**Drosophila melanogaster AdenoK LP07155p [Q86NZ5]**

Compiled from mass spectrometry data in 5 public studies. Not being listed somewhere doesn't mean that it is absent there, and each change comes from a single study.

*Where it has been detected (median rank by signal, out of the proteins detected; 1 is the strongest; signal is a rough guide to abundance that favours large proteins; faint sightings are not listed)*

* head; no. 1000 of 4600 (2 studies)
* S2R+ cells; no. 1900 of 4200 (1 study)

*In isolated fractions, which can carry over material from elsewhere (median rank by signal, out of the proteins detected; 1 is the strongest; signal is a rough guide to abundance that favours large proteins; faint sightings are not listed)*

* L2-4 cells, cytoplasm; no. 890 of 3300 (1 study)

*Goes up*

* Drosophila S2R+ cells | Fl(2)d knockdown vs lacZ control knockdown | 1.8× (n=4)

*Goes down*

* indirect flight muscles of adult Drosophila melanogaster | salm knockdown vs wild type | 1.8× (n=2)

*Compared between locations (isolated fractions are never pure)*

* Drosophila melanogaster | jump muscle vs flight muscle | 1.6× lower (n=2)